XELAEV_18024368mg (Cathepsin D), Xenopus laevis

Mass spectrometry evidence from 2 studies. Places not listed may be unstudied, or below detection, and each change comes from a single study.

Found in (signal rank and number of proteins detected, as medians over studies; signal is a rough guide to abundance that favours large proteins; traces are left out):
oocytes; #300 of 5100 (1 study)
D11 blastomere; #120 of 430 (1 study)

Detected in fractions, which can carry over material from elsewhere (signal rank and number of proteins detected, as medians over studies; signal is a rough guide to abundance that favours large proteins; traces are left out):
D11 blastomere, aspirated subcellular portion; #150 of 1200 (1 study)